**Danio rerio pola2 (DNA polymerase alpha subunit B)**

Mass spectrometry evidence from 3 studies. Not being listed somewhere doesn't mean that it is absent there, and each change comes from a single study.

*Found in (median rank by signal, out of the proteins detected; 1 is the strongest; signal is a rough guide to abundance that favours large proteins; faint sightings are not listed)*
- embryo | rank 940 of 3800 (1 study)
- PAC2 cells | rank 2200 of 6400 (1 study)
- larval trunk | rank 4700 of 6800 (1 study)

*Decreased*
- day 14 (stationary phase) vs day 8 (exponential phase) — zebrafish PAC2 embryonic cell line cultured cells — 2.6x (n=4)
- day 28 (late stationary phase) vs day 4 (early exponential phase) — zebrafish PAC2 embryonic cell line cultured cells — 4.3x (n=3)
- day 18 (early stationary phase) vs day 7 (mid-exponential phase) — zebrafish PAC2 embryonic cell line cultured cells — 3.6x (n=3)